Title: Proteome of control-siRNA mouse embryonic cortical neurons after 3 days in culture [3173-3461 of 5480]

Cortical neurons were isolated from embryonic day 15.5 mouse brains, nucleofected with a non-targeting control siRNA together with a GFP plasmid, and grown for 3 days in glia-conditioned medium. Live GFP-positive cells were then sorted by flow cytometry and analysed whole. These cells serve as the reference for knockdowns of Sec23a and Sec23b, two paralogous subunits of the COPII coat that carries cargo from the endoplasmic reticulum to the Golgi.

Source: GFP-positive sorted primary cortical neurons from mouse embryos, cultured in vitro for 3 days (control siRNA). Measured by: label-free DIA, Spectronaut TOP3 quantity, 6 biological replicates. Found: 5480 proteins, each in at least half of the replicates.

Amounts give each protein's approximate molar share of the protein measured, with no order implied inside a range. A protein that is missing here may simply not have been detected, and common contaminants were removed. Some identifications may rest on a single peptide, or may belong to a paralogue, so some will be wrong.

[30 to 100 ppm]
{"Gene": "Abraxas2", "Protein": "BRISC complex subunit Abraxas 2"}
{"Gene": "Afg2a", "Protein": "ATPase family gene 2 protein homolog A"}
{"Gene": "Atg16l1", "Protein": "Autophagy-related protein 16-1"}
{"Gene": "Atp6ap1", "Protein": "V-type proton ATPase subunit S1"}
{"Gene": "Bag3", "Protein": "BAG family molecular chaperone regulator 3"}
{"Gene": "Brd7", "Protein": "Bromodomain-containing protein 7"}
{"Gene": "Brd8", "Protein": "Bromodomain-containing protein 8"}
{"Gene": "Cab39l", "Protein": "Calcium-binding protein 39-like"}
{"Gene": "Cetn3", "Protein": "Centrin-3"}
{"Gene": "Chordc1", "Protein": "Cysteine and histidine-rich domain-containing protein 1"}
{"Gene": "Cog5", "Protein": "Conserved oligomeric Golgi complex subunit 5"}
{"Gene": "Ctps2", "Protein": "CTP synthase 2"}
{"Gene": "Dab2ip", "Protein": "Disabled homolog 2-interacting protein"}
{"Gene": "Ddx27", "Protein": "Probable ATP-dependent RNA helicase DDX27"}
{"Gene": "Ddx41", "Protein": "Probable ATP-dependent RNA helicase DDX41"}
{"Gene": "Erap1", "Protein": "Endoplasmic reticulum aminopeptidase 1"}
{"Gene": "Ethe1", "Protein": "Persulfide dioxygenase ETHE1, mitochondrial"}
{"Gene": "Exoc1", "Protein": "Exocyst complex component 1"}
{"Gene": "Exoc2", "Protein": "Exocyst complex component 2"}
{"Gene": "Extl2", "Protein": "Exostosin-like 2"}
{"Gene": "Faim", "Protein": "Fas apoptotic inhibitory molecule 1"}
{"Gene": "Fam91a1", "Protein": "Protein FAM91A1"}
{"Gene": "Fiz1", "Protein": "Flt3-interacting zinc finger protein 1"}
{"Gene": "Fntb", "Protein": "Protein farnesyltransferase subunit beta"}
{"Gene": "Gabarapl1", "Protein": "Gamma-aminobutyric acid receptor-associated protein-like 1"}
{"Gene": "Gcdh", "Protein": "Glutaryl-CoA dehydrogenase, mitochondrial"}
{"Gene": "Get1", "Protein": "Guided entry of tail-anchored proteins factor 1"}
{"Gene": "Gfod2", "Protein": "Glucose-fructose oxidoreductase domain-containing protein 2"}
{"Gene": "Gpn1", "Protein": "GPN-loop GTPase 1"}
{"Gene": "Gria2", "Protein": "Glutamate receptor 2"}
{"Gene": "Hagh", "Protein": "Hydroxyacylglutathione hydrolase, mitochondrial"}
{"Gene": "Hid1", "Protein": "Protein HID1"}
{"Gene": "Hivep2", "Protein": "Transcription factor HIVEP2"}
{"Gene": "Irf2bp1", "Protein": "Interferon regulatory factor 2-binding protein 1"}
{"Gene": "Kif3b", "Protein": "Kinesin-like protein KIF3B"}
{"Gene": "Kifc1", "Protein": "Kinesin-like protein KIFC1"}
{"Gene": "Med17", "Protein": "Mediator of RNA polymerase II transcription subunit 17"}
{"Gene": "Mettl3", "Protein": "N(6)-adenosine-methyltransferase catalytic subunit METTL3"}
{"Gene": "Mpi", "Protein": "Mannose-6-phosphate isomerase"}
{"Gene": "Mplkip", "Protein": "M-phase-specific PLK1-interacting protein"}
{"Gene": "Mrpl49", "Protein": "Large ribosomal subunit protein mL49"}
{"Gene": "Mrps35", "Protein": "Small ribosomal subunit protein mS35"}
{"Gene": "Mrrf", "Protein": "Ribosome-recycling factor, mitochondrial"}
{"Gene": "Mvk", "Protein": "Mevalonate kinase"}
{"Gene": "Ndc1", "Protein": "Nucleoporin NDC1"}
{"Gene": "Ndufa9", "Protein": "NADH dehydrogenase [ubiquinone] 1 alpha subcomplex subunit 9, mitochondrial"}
{"Gene": "Nfatc2ip", "Protein": "NFATC2-interacting protein"}
{"Gene": "Nsd3", "Protein": "Histone-lysine N-methyltransferase NSD3"}
{"Gene": "Nudt9", "Protein": "ADP-ribose pyrophosphatase, mitochondrial"}
{"Gene": "Nup160", "Protein": "Nuclear pore complex protein Nup160"}
{"Gene": "Pdcl", "Protein": "Phosducin-like protein"}
{"Gene": "Pnpt1", "Protein": "Polyribonucleotide nucleotidyltransferase 1, mitochondrial"}
{"Gene": "Polr1c", "Protein": "DNA-directed RNA polymerases I and III subunit RPAC1"}
{"Gene": "Prmt3", "Protein": "Protein arginine N-methyltransferase 3"}
{"Gene": "Ptrh2", "Protein": "Peptidyl-tRNA hydrolase 2, mitochondrial"}
{"Gene": "Rab23", "Protein": "Ras-related protein Rab-23"}
{"Gene": "Rab33a", "Protein": "Ras-related protein Rab-33A"}
{"Gene": "Rab8b", "Protein": "Ras-related protein Rab-8B"}
{"Gene": "Rlig1", "Protein": "RNA ligase 1"}
{"Gene": "Rnf213", "Protein": "E3 ubiquitin-protein ligase RNF213"}
{"Gene": "Sars2", "Protein": "Serine--tRNA ligase, mitochondrial"}
{"Gene": "Sestd1", "Protein": "SEC14 domain and spectrin repeat-containing protein 1"}
{"Gene": "Sike1", "Protein": "Suppressor of IKBKE 1"}
{"Gene": "Sorbs1", "Protein": "Sorbin and SH3 domain-containing protein 1"}
{"Gene": "Srek1", "Protein": "Splicing regulatory glutamine/lysine-rich protein 1"}
{"Gene": "Ssu72", "Protein": "RNA polymerase II subunit A C-terminal domain phosphatase SSU72"}
{"Gene": "Stim1", "Protein": "Stromal interaction molecule 1"}
{"Gene": "Stn1", "Protein": "CST complex subunit STN1"}
{"Gene": "Sv2a", "Protein": "Synaptic vesicle glycoprotein 2A"}
{"Gene": "Syf2", "Protein": "Pre-mRNA-splicing factor SYF2"}
{"Gene": "Taf9", "Protein": "Transcription initiation factor TFIID subunit 9"}
{"Gene": "Tbc1d17", "Protein": "TBC1 domain family member 17"}
{"Gene": "Tbl2", "Protein": "Transducin beta-like protein 2"}
{"Gene": "Tsc2", "Protein": "Tuberin"}
{"Gene": "Tsr1", "Protein": "Pre-rRNA-processing protein TSR1 homolog"}
{"Gene": "Tst", "Protein": "Thiosulfate sulfurtransferase"}
{"Gene": "Uhrf1", "Protein": "E3 ubiquitin-protein ligase UHRF1"}
{"Gene": "Wdfy3", "Protein": "WD repeat and FYVE domain-containing protein 3"}
{"Gene": "Wdr46", "Protein": "WD repeat-containing protein 46"}
{"Gene": "Xrcc4", "Protein": "DNA repair protein XRCC4"}
{"Gene": "Zdhhc17", "Protein": "Palmitoyltransferase ZDHHC17"}

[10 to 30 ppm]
{"Gene": "Abcd2", "Protein name": "ATP-binding cassette sub-family D member 2"}
{"Gene": "Ablim1", "Protein name": "Actin-binding LIM protein 1"}
{"Gene": "Acot8", "Protein name": "Acyl-coenzyme A thioesterase 8"}
{"Gene": "Acsf3", "Protein name": "Malonate--CoA ligase ACSF3, mitochondrial"}
{"Gene": "Afg3l1", "Protein name": "Mitochondrial inner membrane m-AAA protease component AFG3L1"}
{"Gene": "Ahcyl1", "Protein name": "S-adenosylhomocysteine hydrolase-like protein 1"}
{"Gene": "Ap3s2", "Protein name": "AP-3 complex subunit sigma-2"}
{"Gene": "Aptx", "Protein name": "Aprataxin"}
{"Gene": "Arf6", "Protein name": "ADP-ribosylation factor 6"}
{"Gene": "Arfip2", "Protein name": "Arfaptin-2"}
{"Gene": "Arhgef12", "Protein name": "Rho guanine nucleotide exchange factor 12"}
{"Gene": "Ark2n", "Protein name": "Protein ARK2N"}
{"Gene": "Armc6", "Protein name": "Armadillo repeat-containing protein 6"}
{"Gene": "Arrb2", "Protein name": "Beta-arrestin-2"}
{"Gene": "Asap2", "Protein name": "Arf-GAP with SH3 domain, ANK repeat and PH domain-containing protein 2"}
{"Gene": "Atn1", "Protein name": "Atrophin-1"}
{"Gene": "Atp9a", "Protein name": "Probable phospholipid-transporting ATPase IIA"}
{"Gene": "Bag2", "Protein name": "BAG family molecular chaperone regulator 2"}
{"Gene": "Brcc3", "Protein name": "Lys-63-specific deubiquitinase BRCC36"}
{"Gene": "Cadm4", "Protein name": "Cell adhesion molecule 4"}
{"Gene": "Calb2", "Protein name": "Calretinin"}
{"Gene": "Ccdc127", "Protein name": "Coiled-coil domain-containing protein 127"}
{"Gene": "Ccdc22", "Protein name": "Coiled-coil domain-containing protein 22"}
{"Gene": "Ccdc86", "Protein name": "Coiled-coil domain-containing protein 86"}
{"Gene": "Cd2ap", "Protein name": "CD2-associated protein"}
{"Gene": "Cdk13", "Protein name": "Cyclin-dependent kinase 13"}
{"Gene": "Cdk4", "Protein name": "Cyclin-dependent kinase 4"}
{"Gene": "Cetn2", "Protein name": "Centrin-2"}
{"Gene": "Chd2", "Protein name": "Chromodomain-helicase-DNA-binding protein 2"}
{"Gene": "Chmp6", "Protein name": "Charged multivesicular body protein 6"}
{"Gene": "Ciao1", "Protein name": "Probable cytosolic iron-sulfur protein assembly protein CIAO1"}
{"Gene": "Cip2a", "Protein name": "Protein CIP2A"}
{"Gene": "Clcn6", "Protein name": "H(+)/Cl(-) exchange transporter 6"}
{"Gene": "Cnst", "Protein name": "Consortin"}
{"Gene": "Coasy", "Protein name": "Bifunctional coenzyme A synthase"}
{"Gene": "Cog2", "Protein name": "Conserved oligomeric Golgi complex subunit 2"}
{"Gene": "Coil", "Protein name": "Coilin"}
{"Gene": "Cplx2", "Protein name": "Complexin-2"}
{"Gene": "Custos", "Protein name": "Protein CUSTOS"}
{"Gene": "Cwf19l1", "Protein name": "CWF19-like protein 1"}
{"Gene": "Cwf19l2", "Protein name": "CWF19-like protein 2"}
{"Gene": "Cxxc1", "Protein name": "CXXC-type zinc finger protein 1"}
{"Gene": "Cyb5r1", "Protein name": "NADH-cytochrome b5 reductase 1"}
{"Gene": "Cybc1", "Protein name": "Cytochrome b-245 chaperone 1"}
{"Gene": "Cyfip2", "Protein name": "Cytoplasmic FMR1-interacting protein 2"}
{"Gene": "Dcaf13", "Protein name": "DDB1- and CUL4-associated factor 13"}
{"Gene": "Ddx50", "Protein name": "ATP-dependent RNA helicase DDX50"}
{"Gene": "Dhcr24", "Protein name": "Delta(24)-sterol reductase"}
{"Gene": "Diaph1", "Protein name": "Protein diaphanous homolog 1"}
{"Gene": "Dip2b", "Protein name": "Disco-interacting protein 2 homolog B"}
{"Gene": "Dlg2", "Protein name": "Disks large homolog 2"}
{"Gene": "Dlg3", "Protein name": "Disks large homolog 3"}
{"Gene": "Dnajb4", "Protein name": "DnaJ homolog subfamily B member 4"}
{"Gene": "Dnajc3", "Protein name": "DnaJ homolog subfamily C member 3"}
{"Gene": "Dnajc6", "Protein name": "Auxilin"}
{"Gene": "Dpy19l3", "Protein name": "Protein C-mannosyl-transferase DPY19L3"}
{"Gene": "Eif1ad", "Protein name": "Probable RNA-binding protein EIF1AD"}
{"Gene": "Eif2b1", "Protein name": "Translation initiation factor eIF2B subunit alpha"}
{"Gene": "Emg1", "Protein name": "Ribosomal RNA small subunit methyltransferase NEP1"}
{"Gene": "Fam98a", "Protein name": "Protein FAM98A"}
{"Gene": "Fhip1b", "Protein name": "FHF complex subunit HOOK-interacting protein 1B"}
{"Gene": "Flii", "Protein name": "Protein flightless-1 homolog"}
{"Gene": "Fmnl2", "Protein name": "Formin-like protein 2"}
{"Gene": "Gab1", "Protein name": "GRB2-associated-binding protein 1"}
{"Gene": "Galk2", "Protein name": "N-acetylgalactosamine kinase"}
{"Gene": "Gcsh", "Protein name": "Glycine cleavage system H protein, mitochondrial"}
{"Gene": "Gemin5", "Protein name": "Gem-associated protein 5"}
{"Gene": "Gins3", "Protein name": "DNA replication complex GINS protein PSF3"}
{"Gene": "Gnpda2", "Protein name": "Glucosamine-6-phosphate deaminase 2"}
{"Gene": "Golga3", "Protein name": "Golgin subfamily A member 3"}
{"Gene": "Golph3", "Protein name": "Golgi phosphoprotein 3"}
{"Gene": "Gosr2", "Protein name": "Golgi SNAP receptor complex member 2"}
{"Gene": "Hdac4", "Protein name": "Histone deacetylase 4"}
{"Gene": "Heatr3", "Protein name": "HEAT repeat-containing protein 3"}
{"Gene": "Hk2", "Protein name": "Hexokinase-2"}
{"Gene": "Igfbpl1", "Protein name": "Insulin-like growth factor-binding protein-like 1"}
{"Gene": "Inpp5k", "Protein name": "Inositol polyphosphate 5-phosphatase K"}
{"Gene": "Ints7", "Protein name": "Integrator complex subunit 7"}
{"Gene": "Jagn1", "Protein name": "Protein jagunal homolog 1"}
{"Gene": "Jmjd6", "Protein name": "Bifunctional arginine demethylase and lysyl-hydroxylase JMJD6"}
{"Gene": "Kdm2a", "Protein name": "Lysine-specific demethylase 2A"}
{"Gene": "Kin", "Protein name": "DNA/RNA-binding protein KIN17"}
{"Gene": "Kpna6", "Protein name": "Importin subunit alpha-7"}
{"Gene": "L1cam", "Protein name": "Neural cell adhesion molecule L1"}
{"Gene": "Lactb", "Protein name": "Serine beta-lactamase-like protein LACTB, mitochondrial"}
{"Gene": "Lhx2", "Protein name": "LIM/homeobox protein Lhx2"}
{"Gene": "Lrrc57", "Protein name": "Leucine-rich repeat-containing protein 57"}
{"Gene": "Lrrc58", "Protein name": "Leucine-rich repeat-containing protein 58"}
{"Gene": "Map2k1", "Protein name": "Dual specificity mitogen-activated protein kinase kinase 1"}
{"Gene": "Mcfd2", "Protein name": "Multiple coagulation factor deficiency protein 2 homolog"}
{"Gene": "Me1", "Protein name": "NADP-dependent malic enzyme"}
{"Gene": "Med1", "Protein name": "Mediator of RNA polymerase II transcription subunit 1"}
{"Gene": "Med16", "Protein name": "Mediator of RNA polymerase II transcription subunit 16"}
{"Gene": "Mex3b", "Protein name": "RNA-binding protein MEX3B"}
{"Gene": "Mfn1", "Protein name": "Mitofusin-1"}
{"Gene": "Micu1", "Protein name": "Calcium uptake protein 1, mitochondrial"}
{"Gene": "Mix23", "Protein name": "Protein MIX23"}
{"Gene": "Mmab", "Protein name": "Corrinoid adenosyltransferase MMAB"}
{"Gene": "Mnat1", "Protein name": "CDK-activating kinase assembly factor MAT1"}
{"Gene": "Mrpl17", "Protein name": "Large ribosomal subunit protein bL17m"}
{"Gene": "Mrps18a", "Protein name": "Large ribosomal subunit protein mL66"}
{"Gene": "Mrps25", "Protein name": "Small ribosomal subunit protein mS25"}
{"Gene": "Msl2", "Protein name": "E3 ubiquitin-protein ligase MSL2"}
{"Gene": "Msmo1", "Protein name": "Methylsterol monooxygenase 1"}
{"Gene": "Mta3", "Protein name": "Metastasis-associated protein MTA3"}
{"Gene": "Mtco1", "Protein name": "Cytochrome c oxidase subunit 1"}
{"Gene": "Mtor", "Protein name": "Serine/threonine-protein kinase mTOR"}
{"Gene": "Nacc1", "Protein name": "Nucleus accumbens-associated protein 1"}
{"Gene": "Ndufb1", "Protein name": "NADH dehydrogenase [ubiquinone] 1 beta subcomplex subunit 1"}
{"Gene": "Nfasc", "Protein name": "Neurofascin"}
{"Gene": "Nrbp2", "Protein name": "Nuclear receptor-binding protein 2"}
{"Gene": "Pacs2", "Protein name": "Phosphofurin acidic cluster sorting protein 2"}
{"Gene": "Parg", "Protein name": "Poly(ADP-ribose) glycohydrolase"}
{"Gene": "Pdcd2", "Protein name": "Programmed cell death protein 2"}
{"Gene": "Pdlim5", "Protein name": "PDZ and LIM domain protein 5"}
{"Gene": "Pelo", "Protein name": "Protein pelota homolog"}
{"Gene": "Pex5", "Protein name": "Peroxisomal targeting signal 1 receptor"}
{"Gene": "Pias2", "Protein name": "E3 SUMO-protein ligase PIAS2"}
{"Gene": "Pih1d1", "Protein name": "PIH1 domain-containing protein 1"}
{"Gene": "Pisd", "Protein name": "Phosphatidylserine decarboxylase proenzyme, mitochondrial"}
{"Gene": "Pkn1", "Protein name": "Serine/threonine-protein kinase N1"}
{"Gene": "Plbd2", "Protein name": "Putative phospholipase B-like 2"}
{"Gene": "Plpbp", "Protein name": "Pyridoxal phosphate homeostasis protein"}
{"Gene": "Pold1", "Protein name": "DNA polymerase delta catalytic subunit"}
{"Gene": "Pold2", "Protein name": "DNA polymerase delta subunit 2"}
{"Gene": "Polr2g", "Protein name": "DNA-directed RNA polymerase II subunit RPB7"}
{"Gene": "Polr2j", "Protein name": "DNA-directed RNA polymerase II subunit RPB11"}
{"Gene": "Ppm1f", "Protein name": "Protein phosphatase 1F"}
{"Gene": "Ppp1r14c", "Protein name": "Protein phosphatase 1 regulatory subunit 14C"}
{"Gene": "Ppp2r2d", "Protein name": "Serine/threonine-protein phosphatase 2A 55 kDa regulatory subunit B delta isoform"}
{"Gene": "Prpf40b", "Protein name": "Pre-mRNA-processing factor 40 homolog B"}
{"Gene": "Prps2", "Protein name": "Ribose-phosphate pyrophosphokinase 2"}
{"Gene": "Psmd10", "Protein name": "26S proteasome non-ATPase regulatory subunit 10"}
{"Gene": "Ptk7", "Protein name": "Inactive tyrosine-protein kinase 7"}
{"Gene": "Q80WR5", "Protein name": "UPF0688 protein C1orf174 homolog"}
{"Gene": "Q9CWU4", "Protein name": "UPF0690 protein C1orf52 homolog"}
{"Gene": "Q9D937", "Protein name": "Uncharacterized protein C11orf98 homolog"}
{"Gene": "Rab11fip2", "Protein name": "Rab11 family-interacting protein 2"}
{"Gene": "Rab39b", "Protein name": "Ras-related protein Rab-39B"}
{"Gene": "Rab4a", "Protein name": "Ras-related protein Rab-4A"}
{"Gene": "Rabep2", "Protein name": "Rab GTPase-binding effector protein 2"}
{"Gene": "Rabggta", "Protein name": "Geranylgeranyl transferase type-2 subunit alpha"}
{"Gene": "Rabl6", "Protein name": "Rab-like protein 6"}
{"Gene": "Ranbp9", "Protein name": "Ran-binding protein 9"}
{"Gene": "Rc3h1", "Protein name": "Roquin-1"}
{"Gene": "Rnf14", "Protein name": "E3 ubiquitin-protein ligase RNF14"}
{"Gene": "Rnf25", "Protein name": "E3 ubiquitin-protein ligase RNF25"}
{"Gene": "Rsbn1", "Protein name": "Lysine-specific demethylase 9"}
{"Gene": "Rybp", "Protein name": "RING1 and YY1-binding protein"}
{"Gene": "Saal1", "Protein name": "Protein SAAL1"}
{"Gene": "Sbf1", "Protein name": "Myotubularin-related protein 5"}
{"Gene": "Scamp3", "Protein name": "Secretory carrier-associated membrane protein 3"}
{"Gene": "Scnm1", "Protein name": "Sodium channel modifier 1"}
{"Gene": "Sdhaf4", "Protein name": "Succinate dehydrogenase assembly factor 4, mitochondrial"}
{"Gene": "Slc25a25", "Protein name": "Mitochondrial adenyl nucleotide antiporter SLC25A25"}
{"Gene": "Smg8", "Protein name": "Nonsense-mediated mRNA decay factor SMG8"}
{"Gene": "Snapin", "Protein name": "SNARE-associated protein Snapin"}
{"Gene": "Sntb1", "Protein name": "Beta-1-syntrophin"}
{"Gene": "Sos1", "Protein name": "Son of sevenless homolog 1"}
{"Gene": "Sox4", "Protein name": "Transcription factor SOX-4"}
{"Gene": "Srbd1", "Protein name": "S1 RNA-binding domain-containing protein 1"}
{"Gene": "Stard3nl", "Protein name": "STARD3 N-terminal-like protein"}
{"Gene": "Stx1a", "Protein name": "Syntaxin-1A"}
{"Gene": "Synj2bp", "Protein name": "Synaptojanin-2-binding protein"}
{"Gene": "Taf6", "Protein name": "Transcription initiation factor TFIID subunit 6"}
{"Gene": "Tars3", "Protein name": "Threonine--tRNA ligase 2, cytoplasmic"}
{"Gene": "Tbc1d10b", "Protein name": "TBC1 domain family member 10B"}
{"Gene": "Tbc1d25", "Protein name": "TBC1 domain family member 25"}
{"Gene": "Tbl1x", "Protein name": "F-box-like/WD repeat-containing protein TBL1X"}
{"Gene": "Tceal1", "Protein name": "Transcription elongation factor A protein-like 1"}
{"Gene": "Tceal3", "Protein name": "Transcription elongation factor A protein-like 3"}
{"Gene": "Tcf3", "Protein name": "Transcription factor E2-alpha"}
{"Gene": "Tdp1", "Protein name": "Tyrosyl-DNA phosphodiesterase 1"}
{"Gene": "Tle1", "Protein name": "Transducin-like enhancer protein 1"}
{"Gene": "Tmem214", "Protein name": "Transmembrane protein 214"}
{"Gene": "Trappc5", "Protein name": "Trafficking protein particle complex subunit 5"}
{"Gene": "Trip13", "Protein name": "Pachytene checkpoint protein 2 homolog"}
{"Gene": "Trmt1", "Protein name": "tRNA (guanine(26)-N(2))-dimethyltransferase"}
{"Gene": "Trnau1ap", "Protein name": "tRNA selenocysteine 1-associated protein 1"}
{"Gene": "Tspan6", "Protein name": "Tetraspanin-6"}
{"Gene": "Ttc28", "Protein name": "Tetratricopeptide repeat protein 28"}
{"Gene": "Ttc9", "Protein name": "Tetratricopeptide repeat protein 9A"}
{"Gene": "Ttc9c", "Protein name": "Tetratricopeptide repeat protein 9C"}
{"Gene": "Tubgcp2", "Protein name": "Gamma-tubulin complex component 2"}
{"Gene": "Tubgcp3", "Protein name": "Gamma-tubulin complex component 3"}
{"Gene": "Uap1l1", "Protein name": "UDP-N-acetylhexosamine pyrophosphorylase-like protein 1"}
{"Gene": "Ube2c", "Protein name": "Ubiquitin-conjugating enzyme E2 C"}
{"Gene": "Ubp1", "Protein name": "Upstream-binding protein 1"}
{"Gene": "Ufl1", "Protein name": "E3 UFM1-protein ligase 1"}
{"Gene": "Urod", "Protein name": "Uroporphyrinogen decarboxylase"}
{"Gene": "Usp3", "Protein name": "Ubiquitin carboxyl-terminal hydrolase 3"}
{"Gene": "Vamp4", "Protein name": "Vesicle-associated membrane protein 4"}
{"Gene": "Vps50", "Protein name": "Syndetin"}
{"Gene": "Wdhd1", "Protein name": "WD repeat and HMG-box DNA-binding protein 1"}
{"Gene": "Wdr26", "Protein name": "WD repeat-containing protein 26"}
{"Gene": "Wdr4", "Protein name": "tRNA (guanine-N(7)-)-methyltransferase non-catalytic subunit WDR4"}
{"Gene": "Wdr7", "Protein name": "WD repeat-containing protein 7"}
{"Gene": "Wdr89", "Protein name": "WD repeat-containing protein 89"}
{"Gene": "Wfs1", "Protein name": "Wolframin"}
{"Gene": "Wipi2", "Protein name": "WD repeat domain phosphoinositide-interacting protein 2"}
{"Gene": "Yju2", "Protein name": "Splicing factor YJU2"}
{"Gene": "Ypel5", "Protein name": "Protein yippee-like 5"}
{"Gene": "Zfp57", "Protein name": "Zinc finger protein 57"}
{"Gene": "Zfpl1", "Protein name": "Zinc finger protein-like 1"}
{"Gene": "Zgpat", "Protein name": "Zinc finger CCCH-type with G patch domain-containing protein"}
{"Gene": "Znf280c", "Protein name": "Zinc finger protein 280C"}
{"Gene": "Znf346", "Protein name": "Zinc finger protein 346"}
{"Gene": "Znf830", "Protein name": "Zinc finger protein 830"}